# Pseudomonas aeruginosa PA3004 S-methyl-5'-thioinosine phosphorylase

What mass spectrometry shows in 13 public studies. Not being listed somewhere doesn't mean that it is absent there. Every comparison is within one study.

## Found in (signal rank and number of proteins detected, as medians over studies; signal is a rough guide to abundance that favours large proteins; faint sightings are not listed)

- cultured cells  no. 800 of 2500 (12 studies, middle half 580 to 880)
- cultured cells (Pseudomonas aeruginosa with Pseudomonas phage phiKZ)  no. 1000 of 3000 (2 studies, 800 to 1200)
- intracellular in epithelial cells (Pseudomonas aeruginosa with Homo sapiens)  no. 1600 of 4200 (1 study)

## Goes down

- oxaborole-resistant mutant 5 vs wild type, in Pseudomonas aeruginosa cultured in LB medium to early stationary phase: 1.9x (n=4)
- oxaborole-resistant mutant 7 vs wild type, in Pseudomonas aeruginosa cultured in LB medium to early stationary phase: 1.6x (n=4)
- oxaborole-resistant mutant 10 vs wild type, in Pseudomonas aeruginosa cultured in LB medium to early stationary phase: 1.8x (n=4)
- oxaborole-resistant mutant 11 vs wild type, in Pseudomonas aeruginosa cultured in LB medium to early stationary phase: 1.8x (n=4)